Title: DUSP3 dual specificity phosphatase 3, Equus caballus [A0A5F5PYY3]

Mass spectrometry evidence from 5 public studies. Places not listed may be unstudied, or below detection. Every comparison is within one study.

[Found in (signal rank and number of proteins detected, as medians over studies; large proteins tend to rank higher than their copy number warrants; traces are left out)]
- left atrium  rank 530 of 3100 (3 studies, 320 to 930)
- left ventricle  rank 620 of 3600 (2 studies, 440 to 790)
- right atrium  rank 840 of 3900 (2 studies, 590 to 1100)
- right ventricle  rank 940 of 4600 (1 study)
- superficial digital flexor tendon  rank 1400 of 4600 (1 study)
- deep digital flexor tendon  rank 1500 of 3900 (1 study)
- common digital extensor tendon  rank 1500 of 3800 (1 study)
- myofibroblasts  rank 2200 of 3200 (1 study)